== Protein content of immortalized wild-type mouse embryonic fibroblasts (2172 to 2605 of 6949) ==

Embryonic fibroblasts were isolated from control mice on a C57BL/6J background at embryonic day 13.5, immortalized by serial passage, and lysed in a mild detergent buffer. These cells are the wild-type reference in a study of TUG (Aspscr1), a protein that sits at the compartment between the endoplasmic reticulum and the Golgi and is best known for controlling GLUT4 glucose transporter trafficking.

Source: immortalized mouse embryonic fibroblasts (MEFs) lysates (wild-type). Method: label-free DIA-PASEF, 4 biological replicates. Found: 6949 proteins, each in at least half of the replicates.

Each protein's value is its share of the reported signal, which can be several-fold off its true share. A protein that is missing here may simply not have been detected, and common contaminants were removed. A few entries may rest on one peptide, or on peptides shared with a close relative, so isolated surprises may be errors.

2172. Akap9, A-kinase anchor protein 9; 75 ppm
2173. Cdkn2c, Cyclin-dependent kinase 4 inhibitor C; 75 ppm
2174. OSTC, Oligosaccharyltransferase complex subunit OSTC; 75 ppm
2175. Sf3b4, Splicing factor 3B subunit 4; 75 ppm
2176. Pes1, Pescadillo homolog; 75 ppm
2177. Ncbp1, Nuclear cap-binding protein subunit 1; 75 ppm
2178. Anln, Anillin; 75 ppm
2179. Farsb, Phenylalanine--tRNA ligase beta subunit; 75 ppm
2180. Tcerg1, Transcription elongation regulator 1; 75 ppm
2181. Ccdc47, PAT complex subunit CCDC47; 75 ppm
2182. Pigt, GPI-anchor transamidase component PIGT; 75 ppm
2183. Ndufb7, NADH dehydrogenase [ubiquinone] 1 beta subcomplex subunit 7; 75 ppm
2184. Etfdh, Electron transfer flavoprotein-ubiquinone oxidoreductase, mitochondrial; 75 ppm
2185. Maea, E3 ubiquitin-protein transferase MAEA; 75 ppm
2186. SMDT1, Essential MCU regulator, mitochondrial; 75 ppm
2187. Gapvd1, GTPase-activating protein and VPS9 domain-containing protein 1; 75 ppm
2188. Ssrp1, FACT complex subunit SSRP1; 75 ppm
2189. Cryz, Quinone oxidoreductase; 75 ppm
2190. Gopc, Golgi-associated PDZ and coiled-coil motif-containing protein; 75 ppm
2191. Lzic, Protein LZIC; 74 ppm
2192. FNTB, Protein farnesyltransferase subunit beta; 74 ppm
2193. Ly75, Lymphocyte antigen 75; 74 ppm
2194. Dnaaf10, Dynein axonemal assembly factor 10; 74 ppm
2195. Ssbp1, Single-stranded DNA-binding protein, mitochondrial; 74 ppm
2196. Grsf1, G-rich sequence factor 1; 74 ppm
2197. Ubac2, Ubiquitin-associated domain-containing protein 2; 74 ppm
2198. Lsm3, U6 snRNA-associated Sm-like protein LSm3; 74 ppm
2199. Kif11, Kinesin-like protein KIF11; 74 ppm
2200. Vps35l, VPS35 endosomal protein-sorting factor-like; 74 ppm
2201. Slc12a4, Solute carrier family 12 member 4; 74 ppm
2202. Arhgap5, Rho GTPase-activating protein 5; 74 ppm
2203. Magt1, Dolichyl-diphosphooligosaccharide--protein glycosyltransferase subunit MAGT1; 74 ppm
2204. Adissp, Adipose-secreted signaling protein; 74 ppm
2205. Xrn2, 5'-3' exoribonuclease 2; 74 ppm
2206. TMCO1, Calcium load-activated calcium channel; 74 ppm
2207. Agps, Alkyldihydroxyacetonephosphate synthase, peroxisomal; 74 ppm
2208. Vti1b, Vesicle transport through interaction with t-SNAREs homolog 1B; 74 ppm
2209. Mrpl50, Large ribosomal subunit protein mL50; 74 ppm
2210. Rab5b, Ras-related protein Rab-5B; 74 ppm
2211. Mustn1, Musculoskeletal embryonic nuclear protein 1; 74 ppm
2212. Mrpl46, Large ribosomal subunit protein mL46; 74 ppm
2213. Erap1, Endoplasmic reticulum aminopeptidase 1; 74 ppm
2214. Ube3c, Ubiquitin-protein ligase E3C; 74 ppm
2215. Lamtor1, Ragulator complex protein LAMTOR1; 74 ppm
2216. Cda, Cytidine deaminase; 74 ppm
2217. P3h1, Prolyl 3-hydroxylase 1; 73 ppm
2218. Commd6, COMM domain-containing protein 6; 73 ppm
2219. Snrnp70, U1 small nuclear ribonucleoprotein 70 kDa; 73 ppm
2220. Zfand6, AN1-type zinc finger protein 6; 73 ppm
2221. Ncs1, Neuronal calcium sensor 1; 73 ppm
2222. Hccs, Holocytochrome c-type synthase; 73 ppm
2223. Pgrmc2, Membrane-associated progesterone receptor component 2; 73 ppm
2224. Atg3, Ubiquitin-like-conjugating enzyme ATG3; 73 ppm
2225. Chrac1, Chromatin accessibility complex protein 1; 73 ppm
2226. Wdr82, WD repeat-containing protein 82; 73 ppm
2227. Hmox2, Heme oxygenase 2; 73 ppm
2228. Lrrfip1, Leucine-rich repeat flightless-interacting protein 1; 73 ppm
2229. Cggbp1, CGG triplet repeat-binding protein 1; 73 ppm
2230. Tnpo3, Transportin-3; 73 ppm
2231. Acot13, Acyl-coenzyme A thioesterase 13; 73 ppm
2232. Sra1, Steroid receptor RNA activator 1; 73 ppm
2233. Lpcat3, Lysophospholipid acyltransferase 5; 73 ppm
2234. Ptgr1, Prostaglandin reductase 1; 73 ppm
2235. Kifc1, Kinesin-like protein KIFC1; 73 ppm
2236. Eci2, Enoyl-CoA delta isomerase 2; 73 ppm
2237. Prpsap2, Phosphoribosyl pyrophosphate synthase-associated protein 2; 73 ppm
2238. Phpt1, 14 kDa phosphohistidine phosphatase; 73 ppm
2239. Sf3b6, Splicing factor 3B subunit 6; 73 ppm
2240. Metap2, Methionine aminopeptidase 2; 73 ppm
2241. Ncbp2, Nuclear cap-binding protein subunit 2; 72 ppm
2242. Stxbp3, Syntaxin-binding protein 3; 72 ppm
2243. Arsa, Arylsulfatase A; 72 ppm
2244. Htra2, Serine protease HTRA2, mitochondrial; 72 ppm
2245. Heatr3, HEAT repeat-containing protein 3; 72 ppm
2246. Mtap, S-methyl-5'-thioadenosine phosphorylase; 72 ppm
2247. Nhlrc2, NHL repeat-containing protein 2; 72 ppm
2248. Abcf3, ATP-binding cassette sub-family F member 3; 72 ppm
2249. Zc2hc1a, Zinc finger C2HC domain-containing protein 1A; 72 ppm
2250. Ndufaf4, NADH dehydrogenase [ubiquinone] 1 alpha subcomplex assembly factor 4; 72 ppm
2251. Fkbp7, Peptidyl-prolyl cis-trans isomerase FKBP7; 72 ppm
2252. Tp53, Cellular tumor antigen p53; 72 ppm
2253. Arhgef12, Rho guanine nucleotide exchange factor 12; 72 ppm
2254. Enoph1, Enolase-phosphatase E1; 72 ppm
2255. Acyp1, Acylphosphatase-1; 72 ppm
2256. Nceh1, Neutral cholesterol ester hydrolase 1; 72 ppm
2257. Cks2, Cyclin-dependent kinases regulatory subunit 2; 72 ppm
2258. Rab31, Ras-related protein Rab-31; 72 ppm
2259. Nucb2, Nucleobindin-2; 72 ppm
2260. Ctdp1, RNA polymerase II subunit A C-terminal domain phosphatase; 72 ppm
2261. Acp2, Lysosomal acid phosphatase; 72 ppm
2262. Exoc8, Exocyst complex component 8; 72 ppm
2263. Pcyt1b, Choline-phosphate cytidylyltransferase B; 72 ppm
2264. Sf3a1, Splicing factor 3A subunit 1; 71 ppm
2265. Add1, Alpha-adducin; 71 ppm
2266. Efl1, Elongation factor-like GTPase 1; 71 ppm
2267. Dhps, Deoxyhypusine synthase; 71 ppm
2268. Gigyf2, GRB10-interacting GYF protein 2; 71 ppm
2269. Rnf7, RING-box protein 2; 71 ppm
2270. Dhrs7b, Dehydrogenase/reductase SDR family member 7B; 71 ppm
2271. Kcna10, Potassium voltage-gated channel subfamily A member 10; 71 ppm, detected in 3 of 4
2272. Ndrg3, Protein NDRG3; 71 ppm
2273. Bnip1, Vesicle transport protein SEC20; 71 ppm
2274. Pcyt1a, Choline-phosphate cytidylyltransferase A; 71 ppm
2275. Vma21, Vacuolar ATPase assembly integral membrane protein Vma21; 71 ppm
2276. Mfsd10, Major facilitator superfamily domain-containing protein 10; 71 ppm
2277. Fkbp2, Peptidyl-prolyl cis-trans isomerase FKBP2; 71 ppm
2278. Nars2, Asparaginyl-tRNA synthetase; 71 ppm
2279. Fblim1, Filamin-binding LIM protein 1; 71 ppm
2280. Arfip1, Arfaptin-1; 71 ppm
2281. AP3S1, AP-3 complex subunit sigma-1; 71 ppm
2282. Gpaa1, GPI-anchor transamidase component GPAA1; 71 ppm
2283. Tpp1, Tripeptidyl-peptidase 1; 71 ppm
2284. Lyrm4, LYR motif-containing protein 4; 71 ppm
2285. Pym1, Partner of Y14 and mago; 71 ppm
2286. Sh3glb2, Endophilin-B2; 70 ppm
2287. Psme3ip1, PSME3-interacting protein; 70 ppm
2288. Mrps16, Small ribosomal subunit protein bS16m; 70 ppm
2289. Ppp6c, Serine/threonine-protein phosphatase 6 catalytic subunit; 70 ppm
2290. Pgm3, Phosphoacetylglucosamine mutase; 70 ppm
2291. Mtx2, Metaxin-2; 70 ppm
2292. Tor1aip1, Torsin-1A-interacting protein 1; 70 ppm
2293. Mrpl20, Large ribosomal subunit protein bL20m; 70 ppm
2294. Gclc, Glutamate--cysteine ligase catalytic subunit; 70 ppm
2295. Ppp5c, Serine/threonine-protein phosphatase 5; 70 ppm
2296. Sdhc, Succinate dehydrogenase cytochrome b560 subunit, mitochondrial; 70 ppm
2297. Rfc5, Replication factor C subunit 5; 70 ppm
2298. Utp15, U3 small nucleolar RNA-associated protein 15 homolog; 70 ppm
2299. Pla2g15, Lysosomal phospholipase A and acyltransferase; 70 ppm
2300. Dvl2, Segment polarity protein dishevelled homolog DVL-2; 70 ppm
2301. Csnk2a2, Casein kinase II subunit alpha'; 70 ppm
2302. Man2a1, Alpha-mannosidase 2; 70 ppm
2303. Acaa1a, 3-ketoacyl-CoA thiolase A, peroxisomal; 70 ppm
2304. Ephb3, Ephrin type-B receptor 3; 70 ppm
2305. Timm44, Mitochondrial import inner membrane translocase subunit TIM44; 70 ppm
2306. Pde6d, Retinal rod rhodopsin-sensitive cGMP 3',5'-cyclic phosphodiesterase subunit delta; 70 ppm
2307. Hyal3, Hyaluronidase-3; 70 ppm
2308. Aebp1, Adipocyte enhancer-binding protein 1; 70 ppm
2309. Stxbp2, Syntaxin-binding protein 2; 70 ppm
2310. Sh3pxd2a, SH3 and PX domain-containing protein 2A; 70 ppm
2311. Trip12, E3 ubiquitin-protein ligase TRIP12; 70 ppm
2312. Chm, Rab proteins geranylgeranyltransferase component A 1; 70 ppm
2313. Brox, BRO1 domain-containing protein BROX; 70 ppm
2314. Retreg3, Reticulophagy regulator 3; 70 ppm
2315. Tmf1, TATA element modulatory factor; 70 ppm
2316. Ndufb4, NADH dehydrogenase [ubiquinone] 1 beta subcomplex subunit 4; 70 ppm
2317. Ppme1, Protein phosphatase methylesterase 1; 69 ppm
2318. Qrsl1, Glutamyl-tRNA(Gln) amidotransferase subunit A, mitochondrial; 69 ppm
2319. Ubqln1, Ubiquilin-1; 69 ppm
2320. Rabep2, Rab GTPase-binding effector protein 2; 69 ppm
2321. Yme1l1, ATP-dependent zinc metalloprotease YME1L1; 69 ppm
2322. Sf3b1, Splicing factor 3B subunit 1; 69 ppm
2323. Ilkap, Integrin-linked kinase-associated serine/threonine phosphatase 2C; 69 ppm
2324. Gmppa, Mannose-1-phosphate guanylyltransferase regulatory subunit alpha; 69 ppm
2325. Hs2st1, Heparan sulfate 2-O-sulfotransferase 1; 69 ppm
2326. Zfpl1, Zinc finger protein-like 1; 69 ppm
2327. Snap47, Synaptosomal-associated protein 47; 69 ppm
2328. Lsm10, U7 snRNA-associated Sm-like protein LSm10; 69 ppm
2329. Svil, Supervillin; 69 ppm
2330. Peak1, Inactive tyrosine-protein kinase PEAK1; 69 ppm
2331. UBE2F, NEDD8-conjugating enzyme UBE2F; 69 ppm
2332. Kank2, KN motif and ankyrin repeat domain-containing protein 2; 69 ppm
2333. Hspb6, Heat shock protein beta-6; 69 ppm
2334. Mrps9, Small ribosomal subunit protein uS9m; 69 ppm
2335. Cttnbp2nl, CTTNBP2 N-terminal-like protein; 69 ppm
2336. Cpt1a, Carnitine O-palmitoyltransferase 1, liver isoform; 69 ppm
2337. Ehbp1l1, EH domain-binding protein 1-like protein 1; 69 ppm
2338. Tars2, Threonine--tRNA ligase, mitochondrial; 69 ppm
2339. Nrp2, Neuropilin-2; 69 ppm
2340. Ubxn4, UBX domain-containing protein 4; 69 ppm
2341. Cfdp1, Craniofacial development protein 1; 69 ppm
2342. Mms19, MMS19 nucleotide excision repair protein homolog; 68 ppm
2343. Nup37, Nucleoporin Nup37; 68 ppm
2344. Carm1, Histone-arginine methyltransferase CARM1; 68 ppm
2345. Cep170, Centrosomal protein of 170 kDa; 68 ppm
2346. Cirbp, Cold-inducible RNA-binding protein; 68 ppm
2347. Prrx2, Paired mesoderm homeobox protein 2; 68 ppm
2348. Wdr6, tRNA (34-2'-O)-methyltransferase regulator WDR6; 68 ppm
2349. Pold1, DNA polymerase delta catalytic subunit; 68 ppm
2350. Ufd1, Ubiquitin recognition factor in ER-associated degradation protein 1; 68 ppm
2351. Klhdc4, Kelch domain-containing protein 4; 68 ppm
2352. Emc8, ER membrane protein complex subunit 8; 68 ppm
2353. Tmem126a, Transmembrane protein 126A; 68 ppm
2354. Plekhf1, Pleckstrin homology domain-containing family F member 1; 68 ppm
2355. Tamm41, Phosphatidate cytidylyltransferase, mitochondrial; 68 ppm
2356. Pigk, GPI-anchor transamidase; 68 ppm
2357. Rab3gap2, Rab3 GTPase-activating protein non-catalytic subunit; 68 ppm
2358. Kif15, Kinesin-like protein KIF15; 68 ppm
2359. Tmbim6, Bax inhibitor 1; 68 ppm
2360. Fbln2, Fibulin-2; 68 ppm
2361. Mrps26, Small ribosomal subunit protein mS26; 68 ppm
2362. Rpia, Ribose-5-phosphate isomerase; 68 ppm
2363. Lancl2, LanC-like protein 2; 68 ppm
2364. Atl2, Atlastin-2; 68 ppm
2365. Tbc1d17, TBC1 domain family member 17; 68 ppm
2366. Cacna1h, Voltage-dependent T-type calcium channel subunit alpha-1H; 68 ppm
2367. Supt6h, Transcription elongation factor SPT6; 67 ppm
2368. Rab10, Ras-related protein Rab-10; 67 ppm
2369. Frmd4a, FERM domain-containing protein 4A; 67 ppm
2370. Scamp4, Secretory carrier-associated membrane protein 4; 67 ppm
2371. Rrp12, RRP12-like protein; 67 ppm
2372. Ufl1, E3 UFM1-protein ligase 1; 67 ppm
2373. Gm2a, Ganglioside GM2 activator; 67 ppm
2374. Hook3, Protein Hook homolog 3; 67 ppm
2375. Eea1, Early endosome antigen 1; 67 ppm
2376. Npm3, Nucleoplasmin-3; 67 ppm
2377. Mtor, Serine/threonine-protein kinase mTOR; 67 ppm
2378. Map4k5, Mitogen-activated protein kinase kinase kinase kinase 5; 67 ppm
2379. Agpat1, 1-acyl-sn-glycerol-3-phosphate acyltransferase alpha; 67 ppm
2380. Fam91a1, Protein FAM91A1; 67 ppm
2381. Sptlc2, Serine palmitoyltransferase 2; 67 ppm
2382. Arl1, ADP-ribosylation factor-like protein 1; 67 ppm
2383. Nrbp1, Nuclear receptor-binding protein; 67 ppm
2384. Urm1, Ubiquitin-related modifier 1; 67 ppm
2385. Jup, Junction plakoglobin; 67 ppm
2386. Syngr2, Synaptogyrin-2; 67 ppm
2387. Opa1, Dynamin-like GTPase OPA1, mitochondrial; 67 ppm
2388. Galnt7, N-acetylgalactosaminyltransferase 7; 67 ppm
2389. Cpt2, Carnitine O-palmitoyltransferase 2, mitochondrial; 67 ppm
2390. Rab35, Ras-related protein Rab-35; 67 ppm
2391. Pmvk, Phosphomevalonate kinase; 67 ppm
2392. Mrpl39, Large ribosomal subunit protein mL39; 67 ppm
2393. Xpo4, Exportin-4; 67 ppm
2394. Ube2o, (E3-independent) E2 ubiquitin-conjugating enzyme UBE2O; 67 ppm
2395. Pcbp4, Poly(rC)-binding protein 4; 67 ppm
2396. CFAP20, Cilia- and flagella-associated protein 20; 67 ppm
2397. Ncam1, Neural cell adhesion molecule 1; 66 ppm
2398. Copz2, Coatomer subunit zeta-2; 66 ppm
2399. Ublcp1, Ubiquitin-like domain-containing CTD phosphatase 1; 66 ppm
2400. Eif2ak2, Interferon-induced, double-stranded RNA-activated protein kinase; 66 ppm
2401. Mis18bp1, Mis18-binding protein 1; 66 ppm
2402. Dnajc19, Mitochondrial import inner membrane translocase subunit TIM14; 66 ppm
2403. Afg2a, ATPase family gene 2 protein homolog A; 66 ppm
2404. Atad1, Outer mitochondrial transmembrane helix translocase; 66 ppm
2405. Rab3d, Ras-related protein Rab-3D; 66 ppm
2406. Trir, Telomerase RNA component interacting RNase; 66 ppm
2407. Polr2a, DNA-directed RNA polymerase II subunit RPB1; 66 ppm
2408. Rps6ka4, Ribosomal protein S6 kinase alpha-4; 66 ppm
2409. Dok1, Docking protein 1; 66 ppm
2410. Abhd16a, Phosphatidylserine lipase ABHD16A; 66 ppm
2411. Pola2, DNA polymerase alpha subunit B; 66 ppm
2412. Ascc3, Activating signal cointegrator 1 complex subunit 3; 66 ppm
2413. Jak1, Tyrosine-protein kinase JAK1; 66 ppm
2414. Lipa, Lysosomal acid lipase/cholesteryl ester hydrolase; 66 ppm
2415. Washc5, WASH complex subunit 5; 66 ppm
2416. Snrpf, Small nuclear ribonucleoprotein F; 66 ppm
2417. Mpdu1, Mannose-P-dolichol utilization defect 1 protein; 66 ppm
2418. Tjp2, Tight junction protein 2; 66 ppm
2419. Usp25, Ubiquitin carboxyl-terminal hydrolase 25; 66 ppm
2420. Mansc4, MANSC domain-containing protein 4; 66 ppm
2421. UQCR11, Cytochrome b-c1 complex subunit 10; 66 ppm, detected in 3 of 4
2422. Man2c1, Alpha-mannosidase 2C1; 66 ppm
2423. Rbm27, RNA-binding protein 27; 66 ppm
2424. Kif1a, Kinesin-like protein KIF1A; 66 ppm
2425. Cmtr1, Cap-specific mRNA (nucleoside-2'-O-)-methyltransferase 1; 65 ppm
2426. Golga5, Golgin subfamily A member 5; 65 ppm
2427. Diaph1, Protein diaphanous homolog 1; 65 ppm
2428. Cisd2, CDGSH iron-sulfur domain-containing protein 2; 65 ppm
2429. Rap2a, Ras-related protein Rap-2a; 65 ppm
2430. RRAGA, Ras-related GTP-binding protein A; 65 ppm
2431. Iap, IgE-binding protein; 65 ppm
2432. Reep5, Receptor expression-enhancing protein 5; 65 ppm
2433. Vps53, Vacuolar protein sorting-associated protein 53 homolog; 65 ppm
2434. SELENOT, Thioredoxin reductase-like selenoprotein T; 65 ppm
2435. Pin1, Peptidyl-prolyl cis-trans isomerase NIMA-interacting 1; 65 ppm
2436. Stk38, Serine/threonine-protein kinase 38; 65 ppm
2437. Mettl1, tRNA (guanine-N(7)-)-methyltransferase; 65 ppm
2438. BUD31, Protein BUD31 homolog; 65 ppm
2439. Coasy, Bifunctional coenzyme A synthase; 65 ppm
2440. Dapk3, Death-associated protein kinase 3; 65 ppm
2441. Rfc1, Replication factor C subunit 1; 65 ppm
2442. Ube2e1, Ubiquitin-conjugating enzyme E2 E1; 65 ppm, detected in 3 of 4
2443. Kif22, Kinesin-like protein KIF22; 65 ppm
2444. Smpd4, Sphingomyelin phosphodiesterase 4; 65 ppm
2445. Smarca5, SWI/SNF-related matrix-associated actin-dependent regulator of chromatin subfamily A member 5; 65 ppm
2446. Thumpd3, tRNA (guanine(6)-N(2))-methyltransferase THUMP3; 65 ppm
2447. Myo5a, Unconventional myosin-Va; 65 ppm
2448. Gnpda2, Glucosamine-6-phosphate deaminase 2; 65 ppm
2449. Pak1, Serine/threonine-protein kinase PAK 1; 65 ppm
2450. Anapc7, Anaphase-promoting complex subunit 7; 65 ppm
2451. Nucks1, Nuclear ubiquitous casein and cyclin-dependent kinase substrate 1; 65 ppm
2452. PCDH18, Protocadherin-18; 64 ppm
2453. Man2b1, Lysosomal alpha-mannosidase; 64 ppm
2454. Tsen15, tRNA-splicing endonuclease subunit Sen15; 64 ppm
2455. Hells, Lymphocyte-specific helicase; 64 ppm
2456. Pdxk, Pyridoxal kinase; 64 ppm
2457. Nudt14, Uridine diphosphate glucose pyrophosphatase NUDT14; 64 ppm
2458. Parvb, Beta-parvin; 64 ppm
2459. Palm, Paralemmin-1; 64 ppm
2460. Degs1, Sphingolipid delta(4)-desaturase DES1; 64 ppm
2461. Trmt5, tRNA (guanine(37)-N(1))-methyltransferase; 64 ppm
2462. Ndufa6, NADH dehydrogenase [ubiquinone] 1 alpha subcomplex subunit 6; 64 ppm
2463. Mrps25, Small ribosomal subunit protein mS25; 64 ppm
2464. Gbf1, Golgi-specific brefeldin A-resistance guanine nucleotide exchange factor 1; 64 ppm
2465. Acox1, Peroxisomal acyl-coenzyme A oxidase 1; 64 ppm
2466. Slfn9, Schlafen family member 9; 64 ppm
2467. Kpna6, Importin subunit alpha-7; 64 ppm
2468. Coa7, Cytochrome c oxidase assembly factor 7; 64 ppm
2469. Spg21, Maspardin; 64 ppm
2470. Tmem120a, Transmembrane protein 120A; 64 ppm
2471. Dock5, Dedicator of cytokinesis protein 5; 64 ppm
2472. Gm5592, Uncharacterized protein C2orf78 homolog; 64 ppm
2473. Tbl1x, F-box-like/WD repeat-containing protein TBL1X; 64 ppm
2474. Aldh16a1, Aldehyde dehydrogenase family 16 member A1; 64 ppm
2475. Atp1b3, Sodium/potassium-transporting ATPase subunit beta-3; 64 ppm
2476. Srp14, Signal recognition particle 14 kDa protein; 64 ppm
2477. Smad1, Mothers against decapentaplegic homolog 1; 64 ppm
2478. Yif1a, Protein YIF1A; 64 ppm
2479. Lmod1, Leiomodin-1; 64 ppm
2480. Nup160, Nuclear pore complex protein Nup160; 64 ppm
2481. Ptrh2, Peptidyl-tRNA hydrolase 2, mitochondrial; 64 ppm
2482. Topbp1, DNA topoisomerase 2-binding protein 1; 64 ppm
2483. Morc2a, ATPase MORC2A; 64 ppm
2484. Snx18, Sorting nexin-18; 64 ppm
2485. Riok3, Serine/threonine-protein kinase RIO3; 64 ppm
2486. Eps15, Epidermal growth factor receptor substrate 15; 64 ppm
2487. Tom1l1, TOM1-like protein 1; 64 ppm
2488. Sh3bp1, SH3 domain-binding protein 1; 64 ppm
2489. Xpo7, Exportin-7; 63 ppm
2490. Stk3, Serine/threonine-protein kinase 3; 63 ppm
2491. Ptgs1, Prostaglandin G/H synthase 1; 63 ppm
2492. Fam50b, Protein FAM50B; 63 ppm
2493. Commd8, COMM domain-containing protein 8; 63 ppm
2494. Pds5a, Sister chromatid cohesion protein PDS5 homolog A; 63 ppm
2495. Lox, Protein-lysine 6-oxidase; 63 ppm
2496. Tfam, Transcription factor A, mitochondrial; 63 ppm
2497. Prpsap1, Phosphoribosyl pyrophosphate synthase-associated protein 1; 63 ppm
2498. Epb41, Protein 4.1; 63 ppm
2499. Adpgk, ADP-dependent glucokinase; 63 ppm
2500. Mrps27, Small ribosomal subunit protein mS27; 63 ppm
2501. Ermp1, Endoplasmic reticulum metallopeptidase 1; 63 ppm
2502. Dpy30, Protein dpy-30 homolog; 63 ppm
2503. Sntb2, Beta-2-syntrophin; 63 ppm
2504. Dap3, Small ribosomal subunit protein mS29; 63 ppm
2505. Nradd, Death domain-containing membrane protein NRADD; 63 ppm
2506. Gtf2b, Transcription initiation factor IIB; 63 ppm
2507. Nek9, Serine/threonine-protein kinase Nek9; 63 ppm
2508. Exoc4, Exocyst complex component 4; 63 ppm
2509. Ndufs4, NADH dehydrogenase [ubiquinone] iron-sulfur protein 4, mitochondrial; 63 ppm
2510. Ring1, E3 ubiquitin-protein ligase RING1; 63 ppm
2511. Uprt, Uracil phosphoribosyltransferase homolog; 63 ppm
2512. Irgm1, Immunity-related GTPase family M protein 1; 63 ppm
2513. Adam17, Disintegrin and metalloproteinase domain-containing protein 17; 63 ppm
2514. Rheb, GTP-binding protein Rheb; 63 ppm
2515. Ppp4r2, Serine/threonine-protein phosphatase 4 regulatory subunit 2; 63 ppm
2516. Ripk1, Receptor-interacting serine/threonine-protein kinase 1; 63 ppm
2517. Acsl3, Fatty acid CoA ligase Acsl3; 63 ppm
2518. Snx17, Sorting nexin-17; 63 ppm
2519. Mrpl3, Large ribosomal subunit protein uL3m; 63 ppm
2520. Agpat2, 1-acyl-sn-glycerol-3-phosphate acyltransferase beta; 63 ppm
2521. Hars2, Histidine--tRNA ligase, mitochondrial; 63 ppm
2522. Upp1, Uridine phosphorylase 1; 62 ppm
2523. Polr2f, DNA-directed RNA polymerases I, II, and III subunit RPABC2; 62 ppm
2524. Nudt5, ADP-sugar pyrophosphatase; 62 ppm
2525. Sf3b5, Splicing factor 3B subunit 5; 62 ppm
2526. SMU1, WD40 repeat-containing protein SMU1; 62 ppm
2527. Chmp2b, Charged multivesicular body protein 2b; 62 ppm
2528. Polr2e, DNA-directed RNA polymerases I, II, and III subunit RPABC1; 62 ppm
2529. Ndufaf7, Protein arginine methyltransferase NDUFAF7, mitochondrial; 62 ppm
2530. Hspa13, Heat shock 70 kDa protein 13; 62 ppm
2531. Bub1b, Mitotic checkpoint serine/threonine-protein kinase BUB1 beta; 62 ppm
2532. Vcpip1, Deubiquitinating protein VCPIP1; 62 ppm
2533. Steap1, STEAP1 protein; 62 ppm
2534. Dhx29, ATP-dependent RNA helicase DHX29; 62 ppm
2535. Chordc1, Cysteine and histidine-rich domain-containing protein 1; 62 ppm
2536. Huwe1, E3 ubiquitin-protein ligase HUWE1; 62 ppm
2537. Pon3, Serum paraoxonase/lactonase 3; 62 ppm
2538. Acsl4, Long-chain-fatty-acid--CoA ligase 4; 62 ppm
2539. Washc1, WASH complex subunit 1; 62 ppm
2540. Aurkaip1, Small ribosomal subunit protein mS38; 62 ppm
2541. Vps37b, Vacuolar protein sorting-associated protein 37B; 62 ppm
2542. Fry, Protein furry homolog; 62 ppm
2543. Fnta, Protein farnesyltransferase/geranylgeranyltransferase type-1 subunit alpha; 62 ppm
2544. Plekha2, Pleckstrin homology domain-containing family A member 2; 62 ppm
2545. Usp10, Ubiquitin carboxyl-terminal hydrolase 10; 62 ppm
2546. Rbpj, Recombining binding protein suppressor of hairless; 61 ppm
2547. NDUFAB1, Acyl carrier protein, mitochondrial; 61 ppm
2548. Tapbp, Tapasin; 61 ppm
2549. Prmt3, Protein arginine N-methyltransferase 3; 61 ppm
2550. TMEM160, Transmembrane protein 160; 61 ppm
2551. Armc10, Armadillo repeat-containing protein 10; 61 ppm
2552. POLR2K, DNA-directed RNA polymerases I, II, and III subunit RPABC4; 61 ppm
2553. Ado, 2-aminoethanethiol dioxygenase; 61 ppm
2554. Bola1, BolA-like protein 1; 61 ppm
2555. Chd8, Chromodomain-helicase-DNA-binding protein 8; 61 ppm
2556. Uck2, Uridine-cytidine kinase 2; 61 ppm
2557. Gys1, Glycogen [starch] synthase, muscle; 61 ppm
2558. MAP1LC3B, Microtubule-associated protein 1 light chain 3 beta; 61 ppm
2559. Fech, Ferrochelatase, mitochondrial; 61 ppm
2560. Dtymk, Thymidylate kinase; 61 ppm
2561. Med17, Mediator of RNA polymerase II transcription subunit 17; 61 ppm
2562. Grwd1, Glutamate-rich WD repeat-containing protein 1; 61 ppm
2563. Nfu1, NFU1 iron-sulfur cluster scaffold homolog, mitochondrial; 61 ppm
2564. Myo6, Unconventional myosin-VI; 61 ppm
2565. Eif2b2, Translation initiation factor eIF2B subunit beta; 61 ppm
2566. Syne2, Nesprin-2; 61 ppm
2567. Mrps5, Small ribosomal subunit protein uS5m; 61 ppm
2568. Pum1, Pumilio homolog 1; 61 ppm
2569. Plcg1, 1-phosphatidylinositol 4,5-bisphosphate phosphodiesterase gamma-1; 61 ppm
2570. Uevld, Ubiquitin-conjugating enzyme E2 variant 3; 61 ppm
2571. Reps1, RalBP1-associated Eps domain-containing protein 1; 61 ppm
2572. Tjp1, Tight junction protein 1; 61 ppm
2573. Micos10, MICOS complex subunit Mic10; 61 ppm
2574. Prpf31, U4/U6 small nuclear ribonucleoprotein Prp31; 61 ppm
2575. Eefsec, Selenocysteine-specific elongation factor; 61 ppm
2576. Ranbp2, E3 SUMO-protein ligase RanBP2; 60 ppm
2577. Synj1, Synaptojanin-1; 60 ppm
2578. Gatd1, Glutamine amidotransferase-like class 1 domain-containing protein 1; 60 ppm
2579. Laptm4a, Lysosomal-associated transmembrane protein 4A; 60 ppm
2580. Ythdf1, YTH domain-containing family protein 1; 60 ppm
2581. Amdhd2, N-acetylglucosamine-6-phosphate deacetylase; 60 ppm
2582. Prune1, Exopolyphosphatase PRUNE1; 60 ppm
2583. Nhlrc3, NHL repeat-containing protein 3; 60 ppm
2584. Adh7, All-trans-retinol dehydrogenase [NAD(+)] ADH7; 60 ppm
2585. Tep1, Telomerase protein component 1; 60 ppm
2586. Ufc1, Ubiquitin-fold modifier-conjugating enzyme 1; 60 ppm
2587. Nckap1, Nck-associated protein 1; 60 ppm
2588. Cdk6, Cyclin-dependent kinase 6; 60 ppm
2589. Hexa, Beta-hexosaminidase subunit alpha; 60 ppm
2590. Unc119b, Protein unc-119 homolog B; 60 ppm
2591. Commd4, COMM domain-containing protein 4; 60 ppm
2592. Pbrm1, Protein polybromo-1; 60 ppm
2593. Atp6v1g1, V-type proton ATPase subunit G 1; 60 ppm
2594. Atp6v0a1, V-type proton ATPase 116 kDa subunit a 1; 60 ppm
2595. Klhl22, Kelch-like protein 22; 60 ppm
2596. Tulp3, Tubby-related protein 3; 60 ppm
2597. Nisch, Nischarin; 60 ppm
2598. Dohh, Deoxyhypusine hydroxylase; 60 ppm
2599. Shc1, SHC-transforming protein 1; 60 ppm
2600. Clcc1, Chloride channel CLIC-like protein 1; 60 ppm
2601. Rab9a, Ras-related protein Rab-9A; 60 ppm
2602. Rnmt, mRNA cap guanine-N(7) methyltransferase; 60 ppm
2603. Rlig1, RNA ligase 1; 60 ppm
2604. Elac2, Zinc phosphodiesterase ELAC protein 2; 60 ppm
2605. Rae1, mRNA export factor; 60 ppm